**Homo sapiens A0A140VK70, 26S proteasome regulatory subunit 7**

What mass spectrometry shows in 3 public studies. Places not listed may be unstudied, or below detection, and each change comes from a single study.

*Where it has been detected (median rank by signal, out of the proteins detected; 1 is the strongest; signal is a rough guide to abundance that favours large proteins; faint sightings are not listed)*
T2 cells  rank 210 of 4700 (1 study)
craniopharyngioma  rank 620 of 5300 (1 study)

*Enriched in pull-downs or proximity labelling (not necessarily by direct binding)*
GFP-WDR34 full-length pull-down vs GFP alone [anti-GFP pull-downs from human hTERT-RPE1 WDR34-knockout cells stably expressing GFP-tagged proteins]: 2.1-fold (n=2)